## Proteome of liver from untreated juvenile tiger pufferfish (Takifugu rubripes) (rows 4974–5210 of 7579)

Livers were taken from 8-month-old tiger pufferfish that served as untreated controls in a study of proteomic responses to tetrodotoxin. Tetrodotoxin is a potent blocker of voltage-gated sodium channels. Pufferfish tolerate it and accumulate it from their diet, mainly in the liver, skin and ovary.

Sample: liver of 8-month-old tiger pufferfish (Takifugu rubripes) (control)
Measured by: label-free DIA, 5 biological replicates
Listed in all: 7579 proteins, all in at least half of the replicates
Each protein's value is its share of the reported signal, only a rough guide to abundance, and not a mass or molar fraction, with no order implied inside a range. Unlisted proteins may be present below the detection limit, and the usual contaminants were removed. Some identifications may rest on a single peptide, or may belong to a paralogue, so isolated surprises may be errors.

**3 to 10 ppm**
A0A0H5AL99 (Pufferfish saxitoxin and tetrodotoxin binding protein type 1_Lee)
A0A3B5K1P9 (N-acylglucosamine 2-epimerase)
A0A3B5K6E1 (C-terminal binding protein 1)
A0A3B5K7A5 (Wu:fj16a03)
A0A3B5KBC1 (Uncharacterized protein)
A0A3B5KCZ5 (Transmembrane protein 79b)
A0A3B5KDR0 (Peroxisomal biogenesis factor 11 gamma)
A0A3B5KG04 (Reticulophagy regulator family member 3)
A0A3B5KGM9 (FUN14 domain containing 1)
A0A3B5KT58 (Ig-like domain-containing protein)
A0A674MBD4 (NACHT domain-containing protein)
A0A674MCY3 (Integrin, alpha V)
A0A674MEE8 (Uncharacterized protein)
A0A674MFA5 (Cytohesin 1a)
A0A674MI09 (NACHT LRR and PYD domain-containing protein)
A0A674MIR7 (Dedicator of cytokinesis 1)
A0A674MJ56 (mitogen-activated protein kinase kinase)
A0A674MLL3 (NACHT domain-containing protein)
A0A674MNX1 (NACHT LRR and PYD domain-containing protein)
A0A674MQV4 (Retinoic acid receptor RXR)
A0A674MV72 (NACHT domain-containing protein)
A0A674MXY6 (Menin)
A0A674N2B5 (U6 small nuclear RNA (adenine-(43)-N(6))-methyltransferase)
A0A674N5F8 (NACHT domain-containing protein)
A0A674N9S4 (Protein kinase C)
A0A674NC36 (Ras-related protein Rab-3)
A0A674NC79 (5'-nucleotidase domain containing 1)
A0A674NCT8 (Ubiquitin carboxyl-terminal hydrolase CYLD)
A0A674NG97 (NACHT domain-containing protein)
A0A674NQ06 (Lysine-specific histone demethylase)
A0A674NXY7 (Kynurenine aminotransferase 1)
A0A674P7A4 (Proteasome (prosome, macropain) assembly chaperone 3)
A0A674PMC8 (Mitochondrial import inner membrane translocase subunit TIM17)
A0A674PMT0 (BRISC and BRCA1-A complex member 2)
ANKS1A (Ankyrin repeat and sterile alpha motif domain containing 1A) [H2TPG8]
ARHGAP27 (Rho GTPase activating protein 27) [A0A3B5K3C9]
arih2 (RBR-type E3 ubiquitin transferase) [A0A674MNZ6]
arl15 (ADP ribosylation factor like GTPase 15) [A0A674MW97]
arl5a (ADP ribosylation factor like GTPase 5A) [H2UK67]
arvcf (ARVCF delta catenin family member) [A0A674MFV2]
atg5 (Autophagy protein 5) [H2RL06]
BCL2L1 (Bcl-2-like protein 1) [H2U5I3]
BTAF1 (B-TFIID TATA-box binding protein associated factor 1) [H2SKE8]
c21h9orf78 (Chromosome 21 C9orf78 homolog) [A0A674MUH0]
c9hxorf56 (STING ER exit protein) [A0A674N6I0]
cbll1 (E3 ubiquitin-protein ligase Hakai) [H2SWG7]
Cbx1 (Chromobox 1) [Q1KKW5]
ccdc12 (Coiled-coil domain containing 12) [H2UG02]
ccdc130 (Splicing factor YJU2) [A0A3B5K8W2]
ccdc167 (Coiled-coil domain-containing protein 167) [A0A3B5KIM7]
CCL19 (Chemokine interleukin-8-like domain-containing protein) [A0A3B5K3P8]
CDK12 (Cyclin-dependent kinase 12) [A0A674MDV4]
chmp2b (Charged multivesicular body protein 2B) [H2SAE2]
CHUK (Inhibitor of nuclear factor kappa-B kinase subunit alpha) [A0A674NKN4]
ciao2b (Cytosolic iron-sulfur assembly component 2B) [H2TMF2]
CLASP1 (CLIP-associating protein 1-B-like) [A0A674MC33]
cnpy4 (Canopy FGF signaling regulator 4) [H2UGV8]
cobl (Cordon-bleu WH2 repeat protein) [H2TKA1]
cog2 (Conserved oligomeric Golgi complex subunit 2) [H2TPH6]
COL4A1 (Collagen type IV alpha 1 chain) [A0A674NXR4]
COMMD10 (COMM domain containing 10) [H2V100]
commd9 (COMM domain containing 9) [H2UGL3]
CPD (Carboxypeptidase D) [A0A674NRK5]
ddx21 (RNA helicase) [A0A674P3X3]
ddx49 (RNA helicase) [A0A3B5KPM4]
derl2 (Derlin) [A0A3B5JXJ8]
DHX36 (RNA helicase) [A0A1E1FNQ4]
dmap1 (DNA methyltransferase 1 associated protein 1) [A0A674NGD4]
dph6 (Diphthine--ammonia ligase) [H2UH67]
DUS2 (Dihydrouridine synthase 2) [A0A3B5KEC6]
ELMO3 (Engulfment and cell motility 3) [H2TH19]
elp2 (Elongator complex protein 2) [H2TTI1]
enpp4 (bis(5'-adenosyl)-triphosphatase) [A0A3B5KNC2]
F8 (F5/8 type C domain-containing protein) [H2UN37]
fam174c (Uncharacterized protein) [A0A674NEN0]
fbxl15 (F-box/LRR-repeat protein 15) [H2U1L7]
FGFR1 (Fibroblast growth factor receptor) [A0A674N1M8]
FMNL1 (Formin-like protein 1) [A0A674MCY2]
fpgs (Folylpolyglutamate synthase) [A0A674MQD0]
fyttd1 (UAP56-interacting factor) [H2TCH6]
GADD45GIP1 (Large ribosomal subunit protein mL64) [H2UE61]
gnb2 (G protein subunit beta 2) [H2UY24]
gtf2e1 (General transcription factor IIE subunit 1) [H2T3F1]
H2RML8 (Lipid droplet-associated hydrolase)
H2SGM2 (Thrombomodulin)
H2SJD4 (Minichromosome maintenance complex component 3 associated protein)
H2UDN5 (Cytoplasmic linker associated protein 2)
hnf1a (HNF1 homeobox A) [A0A674PRB9]
HSF1 (Heat shock transcription factor 1) [H2RK44]
igsf8 (Immunoglobulin superfamily member 8) [H2UIW5]
IL16 (Pro-interleukin-16) [H2S1K0]
ints13 (Integrator complex subunit 13) [A0A674NFY4]
IREB2 (Iron-responsive element-binding protein 2) [A0A674MEQ1]
itpkc (Kinase) [A0A3B5K0F0]
KIF21A (Kinesin-like protein KIF21A) [H2SW64]
l1cam (Neural cell adhesion molecule L1) [Q98902]
lamtor3 (Late endosomal/lysosomal adaptor, MAPK and MTOR activator 3) [H2SB43]
lcmt1 (Leucine carboxyl methyltransferase 1) [A0A674MEG0]
LOC101061250 (Protein-L-isoaspartate O-methyltransferase) [A0A3B5KH13]
LOC101061897 (Protein brambleberry-like) [A0A3B5KAU2]
LOC101061929 (SH3 domain-binding protein 4-like) [H2RLZ5]
LOC101063617 (Uncharacterized LOC101063617) [A0A674MX44]
LOC101064366 (Trafficking protein particle complex subunit 6b-like) [A0A674NXM8]
LOC101064562 (Mothers against decapentaplegic homolog) [A0A3B5KGR4]
LOC101066261 (Cathepsin K) [H2RM84]
LOC101068902 (Integrin alpha-5-like) [H2UKA2]
LOC101069313 (Store-operated calcium entry regulator STIMATE-like) [H2TY63]
LOC101069539 (Zinc finger protein ubi-d4-like) [A0A3B5JXG0]
LOC101069581 (Si:ch211-183d21.1) [H2UPI9]
LOC101069989 (Unconventional myosin-Ig-like) [A0A674MLD7]
LOC101070379 (FYN-binding protein 1-like) [A0A3B5KAB4]
LOC101070781 (Prostaglandin G/H synthase 1) [A0A674MAN4]
LOC101070964 (Cadherin-5) [H2TJ97]
LOC101071220 (receptor protein-tyrosine kinase) [H2TP39]
LOC101071268 (Peptidyl-prolyl cis-trans isomerase) [H2VEH6]
LOC101072852 (non-specific serine/threonine protein kinase) [A0A674MI36]
LOC101073118 (Immunoglobulin-like domain-containing receptor 1) [H2U5A1]
LOC101073177 (Endophilin-A2) [H2SQK5]
LOC101073281 (Sortilin-like) [A0A674MDX4]
LOC101074651 (GTPase IMAP family member 4-like) [H2SK97]
LOC101074890 (PRKCA-binding protein) [A0A674NR62]
LOC101075480 (6-phosphofructo-2-kinase/fructose-2,6-bisphosphatase 4-like) [A0A3B5KEG3]
LOC101075590 (UPAR/Ly6 domain-containing protein) [A0A3B5KJS2]
LOC101076272 (CD99 antigen-like) [H2SK68]
LOC101076774 (Regulator of microtubule dynamics protein 3) [A0A3B5KHL2]
LOC101077083 (Platelet endothelial cell adhesion molecule-like) [A0A674NQJ6]
LOC101077524 (General transcription factor IIE subunit 2-like) [A0A674MBU6]
LOC101078376 (Torsin) [A0A674N1R1]
LOC101078739 (Cytochrome c oxidase subunit) [H2UXZ6]
LOC101078850 (Transmembrane protein 208) [H2V208]
LOC101080114 (Pre-B-cell leukemia transcription factor 1) [A0A3B5KBQ9]
LOC105416334 (Si:ch1073-126c3.2) [A0A3B5K7M5]
LOC105417034 (C5a anaphylatoxin chemotactic receptor 1-like) [H2RK83]
LOC105417307 (Serine protease inhibitor Kazal-type 1-like) [A0A3B5KIC3]
LOC105417752 (Sodium- and chloride-dependent betaine transporter-like) [A0A674MN70]
LOC115248709 (Thymidine kinase 2, mitochondrial-like) [A0A3B5KE44]
LOC115249598 (SLC35A4 upstream open reading frame protein-like) [A0A674PFI6]
MAP4K4 (non-specific serine/threonine protein kinase) [A0A3B5K088]
mapre2 (Microtubule-associated protein RP/EB family member 2) [A0A674NAN6]
MAST2 (non-specific serine/threonine protein kinase) [A0A674N877]
MAX (Protein max) [A0A3B5K0I0]
meis1 (Meis homeobox 1) [A0A674PHH5]
mgat4b (Alpha-1,3-mannosyl-glycoprotein 4-beta-N-acetylglucosaminyltransferase B) [A0A674PHB4]
micu2 (Mitochondrial calcium uptake 2) [H2RIP8]
MRC2 (Mannose receptor C type 2) [H2UY07]
mrpl57 (Mitochondrial ribosomal protein L57) [H2RUW7]
mrps18a (Mitochondrial ribosomal protein S18A) [A0A674P6F3]
mtmr10 (Myotubularin related protein 10) [H2V842]
MYADM (Myeloid-associated differentiation marker homolog) [H2TRU5]
ndc1 (Nucleoporin NDC1) [A0A3B5KLD5]
NEDD4L (HECT-type E3 ubiquitin transferase) [H2TZN2]
negr1 (Neuronal growth regulator 1) [A0A3B5K2T6]
neu1 (Sialidase-1) [H2RPS6]
nfya (Nuclear transcription factor Y subunit) [H2SA39]
PARD6B (Par-6 family cell polarity regulator beta) [A0A674MMU5]
parp14rs1 (Poly [ADP-ribose] polymerase) [A0A674N4G9]
paxip1 (PAX-interacting protein 1) [A0A674MSQ8]
pdp1 ([Pyruvate dehydrogenase [acetyl-transferring]]-phosphatase 1, mitochondrial) [A0A674NNH6]
perp (P53 apoptosis effector related to pmp22) [H2TRR8]
pex19 (Peroxisomal biogenesis factor 19) [A0A674NLA3]
phf8 (PHD finger protein 8) [A0A674MAG5]
PIGT (Phosphatidylinositol glycan anchor biosynthesis class T) [A0A3B5K5R2]
pld1 (Phospholipase) [A0A674NU92]
pofut2 (GDP-fucose protein O-fucosyltransferase 2) [A0A3B5K6P6]
pold1 (DNA polymerase) [A0A674N4H3]
POLR1A (DNA-directed RNA polymerase subunit) [H2RY49]
polr2l (DNA-directed RNA polymerases I, II, and III subunit RPABC5) [H2V520]
polr3a (DNA-directed RNA polymerase subunit) [H2UBT0]
polr3c (DNA-directed RNA polymerase III subunit RPC3) [A0A674MMY0]
ppfia1 (PTPRF interacting protein alpha 1) [A0A674MEQ9]
PRKAB2 (5'-AMP-activated protein kinase subunit beta-2) [A0A3B5KDT6]
PRKCD (Protein kinase C) [H2SIN2]
ptpmt1 (Protein tyrosine phosphatase mitochondrial 1) [H2UKK7]
pum2 (Pumilio RNA binding family member 2) [A0A674MAP6]
pxk (PX domain containing serine/threonine kinase like) [A0A3B5K2M2]
QRICH1 (Glutamine-rich protein 1) [A0A674MJD4]
rab27a (RAB27A, member RAS oncogene family) [H2V9S5]
RABGAP1 (RAB GTPase activating protein 1) [A0A674MAG2]
RAF1 (RAF proto-oncogene serine/threonine-protein kinase) [A0A674MTF2]
ralaa (V-ral simian leukemia viral oncogene homolog Aa (ras related)) [H2UAT5]
rap2c (small monomeric GTPase) [A0A3B5KMP8]
RB1CC1 (RB1 inducible coiled-coil 1) [H2SNH0]
rbm47 (RNA-binding protein 47) [A0A674MLA0]
RICTOR (RPTOR independent companion of MTOR complex 2) [A0A674MNF7]
rnd3 (Rho-related GTP-binding protein RhoE) [A0A674MHZ2]
RPAP1 (RNA polymerase II associated protein 1) [A0A674MEZ2]
rpf1 (Ribosome production factor 1) [A0A3B5K696]
rragc (Ras-related GTP-binding protein) [H2TEY5]
rrp7a (Ribosomal RNA processing 7 homolog A) [A0A3B5KCP9]
rufy3 (RUN and FYVE domain containing 3) [A0A674MDK0]
sbf1 (SET binding factor 1) [A0A674MZF6]
scyl3 (SCY1 like pseudokinase 3) [A0A674NAB3]
SDHAF2 (Succinate dehydrogenase assembly factor 2, mitochondrial) [H2V517]
SFMBT2 (Scm like with four mbt domains 2) [A0A674NNF7]
sgcd (Sarcoglycan delta) [A0A3B5KIR1]
SH3PXD2B (SH3 and PX domains 2B) [A0A674P058]
sigmar1 (Sigma non-opioid intracellular receptor 1) [A0A3B5K0W2]
slc15a4 (Solute carrier family 15 member 4) [H2TPL0]
SLC16A2 (Monocarboxylate transporter 8) [H2UMQ5]
slc30a1 (Solute carrier family 30 member 1a) [A0A674N1B4]
SLC4A1AP (Solute carrier family 4 member 1 adaptor protein) [A0A674PF66]
SLC6A6 (Transporter) [A0A674MDE6]
SMARCB1 (SWI/SNF-related matrix-associated actin-dependent regulator of chromatin subfamily B member 1) [A0A674PHI2]
smn (Survival motor neuron) [A8WEN7]
smpd2 (sphingomyelin phosphodiesterase) [A0A674PJ17]
SMURF2 (E3 ubiquitin-protein ligase) [A0A3B5KNF3]
stambp (STAM binding protein) [H2UP12]
sun1 (Sad1 and UNC84 domain containing 1) [A0A674NUY1]
surf2 (Surfeit locus protein 2) [O57589]
surf6 (Surfeit locus protein 6 homolog) [O57594]
syne3 (Spectrin repeat containing, nuclear envelope family member 3) [H2SQ46]
tbl1xr1 (Transducin beta like 1 X-linked receptor 1) [A0A3B5K5P0]
tdrkh (Tudor and KH domain containing) [A0A674MNA5]
thoc6 (THO complex 6) [H2S0Z4]
TMEM26 (Transmembrane protein 26a) [H2TRB6]
tnfaip2 (TNF alpha induced protein 2) [H2STL1]
tomm6 (Translocase of outer mitochondrial membrane 6) [A0A3B5K9Z0]
TP53I3 (Tumor protein p53 inducible protein 3) [H2SQK9]
tppp (Tubulin polymerization promoting protein) [A0A674MS92]
TRAPPC10 (Trafficking protein particle complex 10) [A0A674NBW7]
trappc2 (Trafficking protein particle complex 2) [A0A674PDW4]
trit1 (tRNA dimethylallyltransferase) [A0A674MRW3]
trnt1 (tRNA nucleotidyl transferase, CCA-adding, 1) [H2RQY3]
ttpa (Alpha tocopherol transfer protein) [A0A674P0U5]
ube2h (E2 ubiquitin-conjugating enzyme) [H2UW20]
ubxn6 (UBX domain protein 6) [H2VC98]
urb2 (URB2 ribosome biogenesis homolog) [A0A3B5KEU3]
USP11 (Ubiquitin carboxyl-terminal hydrolase) [A0A3B5JYX3]
USP16 (Ubiquitin carboxyl-terminal hydrolase 16) [H2ULX9]
usp47 (Ubiquitin carboxyl-terminal hydrolase 47) [A0A674MB62]
VCPIP1 (ubiquitinyl hydrolase 1) [H2SE05]
WDR7 (WD repeat domain 7) [A0A674M9U4]
wdr82 (Twinfilin actin binding protein 2) [H2UE20]
wsb1 (WD repeat and SOCS box-containing protein 1) [Q9W5Z5]
yif1a (Protein YIF1) [H2U1G6]
yju2 (Splicing factor YJU2) [A0A3B5K8W2]
ZZEF1 (Zinc finger ZZ-type and EF-hand domain containing 1) [A0A674NJC3]